ND5 (NADH-ubiquinone oxidoreductase chain 5), Rattus norvegicus [A0A096XKT9]

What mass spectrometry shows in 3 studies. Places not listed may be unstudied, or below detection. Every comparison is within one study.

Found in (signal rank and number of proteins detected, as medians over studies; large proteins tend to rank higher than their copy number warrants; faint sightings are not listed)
* Sertoli cells — rank 770 of 4400 (1 study)
* spermatocytes — rank 1000 of 4300 (1 study)
* spermatids — rank 1200 of 4200 (1 study)
* neurointermediate lobe of pituitary — rank 2900 of 7800 (1 study)

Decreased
* Tbx18 transduction vs GFP transduction — neonatal rat ventricular myocytes in culture — 1.3× (n=5)